# ZEAMMB73_Zm00001d032859 – Cell division control protein 48 homolog D, Zea mays

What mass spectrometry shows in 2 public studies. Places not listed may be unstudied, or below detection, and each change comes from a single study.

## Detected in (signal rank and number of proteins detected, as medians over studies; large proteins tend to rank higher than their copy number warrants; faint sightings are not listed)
- root (Zea mays with Herbaspirillum seropedicae) — #210 of 1000 (1 study)
- embryo — #560 of 1700 (1 study)
- callus — #900 of 1400 (1 study)

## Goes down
- callus induced in culture from immature zygotic embryos of maize Tuxpeño VS-535 vs immature zygotic embryos of maize Tuxpeño VS-535; callus induced from immature embryo (one month) vs immature embryo: 1.8× (n=3)